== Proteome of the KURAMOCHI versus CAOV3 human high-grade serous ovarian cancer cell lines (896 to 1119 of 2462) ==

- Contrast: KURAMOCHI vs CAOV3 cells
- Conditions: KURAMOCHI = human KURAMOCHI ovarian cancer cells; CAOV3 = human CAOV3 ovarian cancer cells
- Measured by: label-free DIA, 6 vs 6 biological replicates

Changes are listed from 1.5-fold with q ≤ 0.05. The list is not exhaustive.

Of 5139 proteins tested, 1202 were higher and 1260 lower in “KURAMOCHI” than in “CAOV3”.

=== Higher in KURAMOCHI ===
Protein FAM162A (FAM162A): 2.8-fold, 6/6 agree; Tropomyosin alpha-4 chain (TPM4): 2.8-fold, 6/6 agree; Supervillin (SVIL): 2.8-fold, 6/6 agree; Inosine triphosphate pyrophosphatase (ITPA): 2.8-fold, 6/6 agree; Aminopeptidase B (RNPEP): 2.8-fold, 6/6 agree; Ubiquitin-like protein ISG15 (ISG15): 2.8-fold, 6/6 agree; Acyl carrier protein, mitochondrial (NDUFAB1): 2.8-fold, 6/6 agree; Hydroxyacylglutathione hydrolase, mitochondrial (HAGH): 2.8-fold, 6/6 agree; Glutamine synthetase (GLUL): 2.8-fold, 6/6 agree; Zinc finger MYM-type protein 4 (ZMYM4): 2.8-fold, 6/6 agree; Deaminated glutathione amidase (NIT1): 2.8-fold, 6/6 agree; A-kinase anchor protein 9 (AKAP9): 2.7-fold, 5/5 agree; Copine-3 (CPNE3): 2.7-fold, 6/6 agree.
Dehydrogenase/reductase SDR family member 6 (BDH2): 2.7-fold, 6/6 agree; Zinc finger protein ubi-d4 (DPF2): 2.7-fold, 6/6 agree; 3-hydroxyisobutyryl-CoA hydrolase, mitochondrial (HIBCH): 2.7-fold, 6/6 agree; GDP-fucose protein O-fucosyltransferase 2 (POFUT2): 2.7-fold, 6/6 agree; Adenylate kinase isoenzyme 1 (AK1): 2.7-fold, 6/6 agree; Actin, cytoplasmic 1 (ACTB/ACTG1): 2.7-fold, 6/6 agree; 5'-deoxynucleotidase HDDC2 (HDDC2): 2.7-fold, 6/6 agree; Adenylate kinase 2, mitochondrial (AK2): 2.7-fold, 6/6 agree; Rhophilin-2 (RHPN2): 2.7-fold, 6/6 agree; Glutamate-rich WD repeat-containing protein 1 (GRWD1): 2.7-fold, 6/6 agree; Testis-specific Y-encoded-like protein 5 (TSPYL5): 2.7-fold, 6/6 agree; Apoptosis-stimulating of p53 protein 2 (TP53BP2): 2.7-fold, 6/6 agree; Acyl-coenzyme A thioesterase 8 (ACOT8): 2.7-fold, 6/6 agree.
TELO2-interacting protein 2 (TTI2): 2.7-fold, 6/6 agree; Prolyl 3-hydroxylase 1 (P3H1): 2.7-fold, 6/6 agree; Vacuolar protein-sorting-associated protein 25 (VPS25): 2.7-fold, 6/6 agree; Ubiquinol-cytochrome c reductase complex assembly factor 1 (UQCC1): 2.7-fold, 6/6 agree; Neuroplastin (NPTN): 2.7-fold, 6/6 agree; Integrin alpha-V (ITGAV): 2.7-fold, 6/6 agree; Ubiquilin-4 (UBQLN4): 2.7-fold, 6/6 agree; Selenoprotein F (SELENOF): 2.7-fold, 6/6 agree; Acyl-CoA-binding domain-containing protein 6 (ACBD6): 2.7-fold, 6/6 agree; Rho GTPase-activating protein 35 (ARHGAP35): 2.7-fold, 6/6 agree; Protein DDI1 homolog 2 (DDI2): 2.7-fold, 6/6 agree; MARCKS-related protein (MARCKSL1): 2.7-fold, 6/6 agree; Phospholipid phosphatase 3 (PLPP3): 2.7-fold, 6/6 agree.
Ran-binding protein 10 (RANBP10): 2.6-fold, 3/3 agree; ERI1 exoribonuclease 3 (ERI3): 2.6-fold, 6/6 agree; Sorbin and SH3 domain-containing protein 1 (SORBS1): 2.6-fold, 6/6 agree; tRNA N(3)-cytidine methyltransferase METTL2B (METTL2B/METTL2A): 2.6-fold, 2/2 agree; Costars family protein ABRACL (ABRACL): 2.6-fold, 6/6 agree; Iron-sulfur cluster assembly factor IBA57, mitochondrial (IBA57): 2.6-fold, 6/6 agree; Aspartyl/asparaginyl beta-hydroxylase (ASPH): 2.6-fold, 6/6 agree; Surfeit locus protein 4 (SURF4): 2.6-fold, 6/6 agree; Talin-1 (TLN1): 2.6-fold, 6/6 agree; mRNA (2'-O-methyladenosine-N(6)-)-methyltransferase (PCIF1): 2.6-fold, 6/6 agree; Histone chaperone ASF1A (ASF1A): 2.6-fold, 6/6 agree; eIF5-mimic protein 1 (BZW2): 2.6-fold, 6/6 agree; UAP56-interacting factor (FYTTD1): 2.6-fold, 6/6 agree.
Mitotic spindle assembly checkpoint protein MAD1 (MAD1L1): 2.6-fold, 6/6 agree; Protein SCO1 homolog, mitochondrial (SCO1): 2.6-fold, 6/6 agree; Methionine synthase (MTR): 2.6-fold, 6/6 agree; GDP-fucose protein O-fucosyltransferase 1 (POFUT1): 2.6-fold, 6/6 agree; Death-associated protein 1 (DAP): 2.6-fold, 6/6 agree; Phosphatidylinositol 4,5-bisphosphate 3-kinase catalytic subunit beta isoform (PIK3CB): 2.6-fold, 6/6 agree; Annexin A6 (ANXA6): 2.6-fold, 6/6 agree; TBC1 domain family member 5 (TBC1D5): 2.6-fold, 6/6 agree; Na(+)/H(+) exchange regulatory cofactor NHE-RF1 (NHERF1): 2.6-fold, 6/6 agree; Acyl-coenzyme A thioesterase 9, mitochondrial (ACOT9): 2.6-fold, 6/6 agree; Kelch-like protein 14 (KLHL14): 2.6-fold, 6/6 agree; Ubiquinol-cytochrome c reductase complex assembly factor 2 (UQCC2): 2.6-fold, 6/6 agree; Leucine--tRNA ligase, mitochondrial (LARS2): 2.6-fold, 6/6 agree.
Bifunctional 3'-phosphoadenosine 5'-phosphosulfate synthase 1 (PAPSS1): 2.6-fold, 6/6 agree; Cartilage-associated protein (CRTAP): 2.6-fold, 6/6 agree; Dynein light chain roadblock-type 1 (DYNLRB1): 2.6-fold, 6/6 agree; SRSF protein kinase 2 (SRPK2): 2.6-fold, 6/6 agree; N-sulphoglucosamine sulphohydrolase (SGSH): 2.5-fold, 6/6 agree; Transmembrane protein 263 (TMEM263): 2.5-fold, 6/6 agree; Vesicle-associated membrane protein 4 (VAMP4): 2.5-fold, 4/4 agree; Protein capicua homolog (CIC): 2.5-fold, 6/6 agree; Pumilio homolog 2 (PUM2): 2.5-fold, 3/3 agree; Prostaglandin F2 receptor negative regulator (PTGFRN): 2.5-fold, 6/6 agree; Testin (TES): 2.5-fold, 6/6 agree; GATOR2 complex protein MIOS (MIOS): 2.5-fold, 6/6 agree; Gamma-synuclein (SNCG): 2.5-fold, 6/6 agree.
Laminin subunit beta-1 (LAMB1): 2.5-fold, 6/6 agree; Calcium-regulated heat-stable protein 1 (CARHSP1): 2.5-fold, 6/6 agree; Endoplasmic reticulum protein SC65 (P3H4): 2.5-fold, 6/6 agree; Molybdopterin synthase catalytic subunit (MOCS2): 2.5-fold, 6/6 agree; Solute carrier family 25 member 33 (SLC25A33): 2.5-fold, 6/6 agree; Tripeptidyl-peptidase 1 (TPP1): 2.5-fold, 6/6 agree; Glomulin (GLMN): 2.5-fold, 6/6 agree; Amyloid-beta precursor protein (APP): 2.5-fold, 6/6 agree; RNA binding motif protein, X-linked-like-1 (RBMXL1): 2.5-fold, 6/6 agree; Protein disulfide isomerase CRELD2 (CRELD2): 2.5-fold, 4/4 agree; von Willebrand factor A domain-containing protein 8 (VWA8): 2.5-fold, 6/6 agree; 14-3-3 protein zeta/delta (YWHAZ): 2.5-fold, 6/6 agree; KH domain-containing, RNA-binding, signal transduction-associated protein 3 (KHDRBS3): 2.5-fold, 6/6 agree.
[Pyruvate dehydrogenase [acetyl-transferring]]-phosphatase 1, mitochondrial (PDP1): 2.5-fold, 6/6 agree; Pregnancy-specific beta-1-glycoprotein 8 (PSG8): 2.5-fold, 4/4 agree; CD81 antigen (CD81): 2.5-fold, 6/6 agree; Protein argonaute-2 (AGO2): 2.5-fold, 6/6 agree; Tumor protein D53 (TPD52L1): 2.5-fold, 6/6 agree; 14 kDa phosphohistidine phosphatase (PHPT1): 2.5-fold, 6/6 agree; Chromatin target of PRMT1 protein (CHTOP): 2.5-fold, 6/6 agree; Protein NDRG1 (NDRG1): 2.5-fold, 6/6 agree; Phosphomannomutase 2 (PMM2): 2.5-fold, 6/6 agree; Protein LZIC (LZIC): 2.4-fold, 6/6 agree; Dipeptidyl peptidase 1 (CTSC): 2.4-fold, 6/6 agree; Adenosylhomocysteinase (AHCY): 2.4-fold, 6/6 agree; Signal transducer and activator of transcription 5B (STAT5B): 2.4-fold, 6/6 agree.
AP-2 complex subunit alpha-2 (AP2A2): 2.4-fold, 6/6 agree; Propionyl-CoA carboxylase alpha chain, mitochondrial (PCCA): 2.4-fold, 6/6 agree; Nectin-2 (NECTIN2): 2.4-fold, 6/6 agree; Pleckstrin homology-like domain family B member 2 (PHLDB2): 2.4-fold, 6/6 agree; Programmed cell death protein 4 (PDCD4): 2.4-fold, 6/6 agree; Delta-1-pyrroline-5-carboxylate synthase (ALDH18A1): 2.4-fold, 6/6 agree; Pyridoxal kinase (PDXK): 2.4-fold, 6/6 agree; Threonine--tRNA ligase, mitochondrial (TARS2): 2.4-fold, 6/6 agree.

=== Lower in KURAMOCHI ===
BRI3-binding protein (BRI3BP): 2.8-fold, 6/6 agree; Putative peptidyl-tRNA hydrolase PTRHD1 (PTRHD1): 2.8-fold, 6/6 agree; Ras-related protein Rab-12 (RAB12): 2.8-fold, 6/6 agree; Acyl-coenzyme A thioesterase 11 (ACOT11): 2.8-fold, 5/5 agree; Ethanolamine-phosphate cytidylyltransferase (PCYT2): 2.8-fold, 6/6 agree; Transmembrane emp24 domain-containing protein 7 (TMED7): 2.8-fold, 6/6 agree; Ankyrin repeat and LEM domain-containing protein 2 (ANKLE2): 2.8-fold, 5/5 agree; F-box only protein 22 (FBXO22): 2.8-fold, 6/6 agree; V-type proton ATPase subunit S1 (ATP6AP1): 2.8-fold, 6/6 agree; Polyadenylate-binding protein 4 (PABPC4): 2.8-fold, 6/6 agree; Casein kinase II subunit alpha' (CSNK2A2): 2.8-fold, 6/6 agree.
ATP-binding cassette sub-family C member 5 (ABCC5): 2.8-fold, 2/2 agree; Proteolipid protein 2 (PLP2): 2.8-fold, 6/6 agree; Phosphatidylinositol 4-kinase type 2-alpha (PI4K2A): 2.7-fold, 6/6 agree; Mixed lineage kinase domain-like protein (MLKL): 2.7-fold, 2/2 agree; Glutaredoxin-3 (GLRX3): 2.7-fold, 6/6 agree; Splicing factor, suppressor of white-apricot homolog (SFSWAP): 2.7-fold, 6/6 agree; Nucleobindin-2 (NUCB2): 2.7-fold, 6/6 agree; Uncharacterized protein C1orf122 (C1orf122): 2.7-fold, 6/6 agree; Filamin-B (FLNB): 2.7-fold, 6/6 agree; Ubiquitin-conjugating enzyme E2 S (UBE2S): 2.7-fold, 6/6 agree; Alpha-aminoadipic semialdehyde dehydrogenase (ALDH7A1): 2.7-fold, 6/6 agree.
Serpin B8 (SERPINB8): 2.7-fold, 2/2 agree; Equilibrative nucleoside transporter 1 (SLC29A1): 2.7-fold, 4/4 agree; Serine/threonine-protein kinase DCLK1 (DCLK1): 2.7-fold, 5/5 agree; 3-beta-hydroxysteroid-Delta(8),Delta(7)-isomerase (EBP): 2.7-fold, 6/6 agree; Adaptin ear-binding coat-associated protein 1 (NECAP1): 2.7-fold, 5/5 agree; Transmembrane protein 205 (TMEM205): 2.7-fold, 6/6 agree; CWF19-like protein 1 (CWF19L1): 2.7-fold, 6/6 agree; Ras-related protein Rab-3D (RAB3D): 2.7-fold, 6/6 agree; Quinone oxidoreductase PIG3 (TP53I3): 2.7-fold, 6/6 agree; Probable ATP-dependent RNA helicase DDX41 (DDX41): 2.7-fold, 5/5 agree; Tyrosyl-DNA phosphodiesterase 2 (TDP2): 2.7-fold, 6/6 agree.
Lipid droplet-regulating VLDL assembly factor AUP1 (AUP1): 2.6-fold, 6/6 agree; Alpha-1,3/1,6-mannosyltransferase ALG2 (ALG2): 2.6-fold, 6/6 agree; Mitochondrial import inner membrane translocase subunit TIM14 (DNAJC19): 2.6-fold, 6/6 agree; Xaa-Pro aminopeptidase 3 (XPNPEP3): 2.6-fold, 6/6 agree; Cell growth-regulating nucleolar protein (LYAR): 2.6-fold, 6/6 agree; Protein O-mannosyl-transferase TMTC3 (TMTC3): 2.6-fold, 6/6 agree; Protein kinase C and casein kinase substrate in neurons protein 3 (PACSIN3): 2.6-fold, 6/6 agree; NADP-dependent malic enzyme (ME1): 2.6-fold, 6/6 agree; ADP-ribosylation factor-like protein 8B (ARL8B): 2.6-fold, 6/6 agree; Ribose-5-phosphate isomerase (RPIA): 2.6-fold, 6/6 agree; Gamma-soluble NSF attachment protein (NAPG): 2.6-fold, 6/6 agree.
Peptidyl-prolyl cis-trans isomerase B (PPIB): 2.6-fold, 6/6 agree; Mitotic-spindle organizing protein 2A (MZT2A): 2.6-fold, 6/6 agree; C-Jun-amino-terminal kinase-interacting protein 4 (SPAG9): 2.6-fold, 6/6 agree; Tetratricopeptide repeat protein 28 (TTC28): 2.6-fold, 3/3 agree; Cryptochrome-1 (CRY1): 2.6-fold, 5/5 agree; Hexokinase-1 (HK1): 2.6-fold, 6/6 agree; Polyglutamine-binding protein 1 (PQBP1): 2.6-fold, 6/6 agree; BAR/IMD domain-containing adapter protein 2-like 1 (BAIAP2L1): 2.6-fold, 6/6 agree; Renin receptor (ATP6AP2): 2.6-fold, 6/6 agree; Serine/threonine-protein phosphatase 4 regulatory subunit 2 (PPP4R2): 2.6-fold, 6/6 agree; Thioredoxin reductase 1, cytoplasmic (TXNRD1): 2.6-fold, 6/6 agree.
Acyl-coenzyme A thioesterase 13 (ACOT13): 2.6-fold, 6/6 agree; Actin-histidine N-methyltransferase (SETD3): 2.6-fold, 5/5 agree; Carbonyl reductase [NADPH] 1 (CBR1): 2.6-fold, 6/6 agree; Ras-related protein Rab-9A (RAB9A): 2.6-fold, 5/5 agree; Acetoacetyl-CoA synthetase (AACS): 2.6-fold, 6/6 agree; Integrin beta-4 (ITGB4): 2.6-fold, 6/6 agree; 28S rRNA (cytosine(4447)-C(5))-methyltransferase (NOP2): 2.6-fold, 6/6 agree; NADH dehydrogenase [ubiquinone] 1 alpha subcomplex subunit 9, mitochondrial (NDUFA9): 2.6-fold, 6/6 agree; Membrane-associated progesterone receptor component 2 (PGRMC2): 2.6-fold, 6/6 agree; Laminin subunit alpha-2 (LAMA2): 2.6-fold, 3/3 agree; Ran-specific GTPase-activating protein (RANBP1): 2.6-fold, 6/6 agree.
DnaJ homolog subfamily B member 12 (DNAJB12): 2.6-fold, 3/3 agree; Taperin (TPRN): 2.6-fold, 6/6 agree; 60S ribosome subunit biogenesis protein NIP7 homolog (NIP7): 2.5-fold, 6/6 agree; Annexin A7 (ANXA7): 2.5-fold, 6/6 agree; Interferon-induced 35 kDa protein (IFI35): 2.5-fold, 3/3 agree; Synaptobrevin homolog YKT6 (YKT6): 2.5-fold, 6/6 agree; 26S proteasome non-ATPase regulatory subunit 9 (PSMD9): 2.5-fold, 6/6 agree; Zinc finger protein 185 (ZNF185): 2.5-fold, 6/6 agree; ATP-dependent RNA helicase DDX24 (DDX24): 2.5-fold, 6/6 agree; Synaptogyrin-2 (SYNGR2): 2.5-fold, 6/6 agree; Transcriptional regulator protein Pur-beta (PURB): 2.5-fold, 6/6 agree.
Glyceraldehyde-3-phosphate dehydrogenase (GAPDH): 2.5-fold, 6/6 agree; Peroxiredoxin-2 (PRDX2): 2.5-fold, 6/6 agree; Putative divalent cation/proton antiporter TMEM165 (TMEM165): 2.5-fold, 6/6 agree; Rac GTPase-activating protein 1 (RACGAP1): 2.5-fold, 6/6 agree; Secretory carrier-associated membrane protein 2 (SCAMP2): 2.5-fold, 6/6 agree; Constitutive coactivator of PPAR-gamma-like protein 2 (FAM120C): 2.5-fold, 6/6 agree; Mammalian ependymin-related protein 1 (EPDR1): 2.5-fold, 6/6 agree; Sorting nexin-9 (SNX9): 2.5-fold, 6/6 agree; NEDD8-conjugating enzyme Ubc12 (UBE2M): 2.5-fold, 6/6 agree; Ribosomal oxygenase 1 (RIOX1): 2.5-fold, 5/5 agree; Synapse-associated protein 1 (SYAP1): 2.5-fold, 6/6 agree.
Uveal autoantigen with coiled-coil domains and ankyrin repeats (UACA): 2.5-fold, 6/6 agree; Phosphoenolpyruvate carboxykinase [GTP], mitochondrial (PCK2): 2.5-fold, 6/6 agree; Ribonucleoside-diphosphate reductase subunit M2 (RRM2): 2.5-fold, 6/6 agree; DNA (cytosine-5)-methyltransferase 1 (DNMT1): 2.5-fold, 6/6 agree; Epithelial cell adhesion molecule (EPCAM): 2.5-fold, 5/5 agree; Putative phospholipase B-like 2 (PLBD2): 2.5-fold, 6/6 agree; sn-1-specific diacylglycerol lipase ABHD11 (ABHD11): 2.5-fold, 6/6 agree; Chitinase domain-containing protein 1 (CHID1): 2.5-fold, 6/6 agree; Proliferating cell nuclear antigen (PCNA): 2.5-fold, 6/6 agree; Glutaredoxin-related protein 5, mitochondrial (GLRX5): 2.5-fold, 6/6 agree; Helicase MOV-10 (MOV10): 2.5-fold, 6/6 agree.
Uncharacterized protein C9orf50 (C9orf50): 2.5-fold, 6/6 agree; Catechol O-methyltransferase domain-containing protein 1 (COMTD1): 2.5-fold, 5/5 agree; Short/branched chain specific acyl-CoA dehydrogenase, mitochondrial (ACADSB): 2.5-fold, 6/6 agree; OCIA domain-containing protein 1 (OCIAD1): 2.5-fold, 6/6 agree; Interferon-induced protein with tetratricopeptide repeats 5 (IFIT5): 2.5-fold, 4/4 agree; N-myc-interactor (NMI): 2.5-fold, 5/5 agree; HLA class I histocompatibility antigen, A alpha chain (HLA-A): 2.5-fold, 6/6 agree; Glucose-6-phosphate 1-dehydrogenase (G6PD): 2.5-fold, 6/6 agree; DnaJ homolog subfamily C member 9 (DNAJC9): 2.5-fold, 6/6 agree; Transmembrane protein 230 (TMEM230): 2.4-fold, 6/6 agree; 2-hydroxyacyl-CoA lyase 2 (ILVBL): 2.4-fold, 6/6 agree.
tRNA (guanine(26)-N(2))-dimethyltransferase (TRMT1): 2.4-fold, 5/6 agree; E1A-binding protein p400 (EP400): 2.4-fold, 5/5 agree.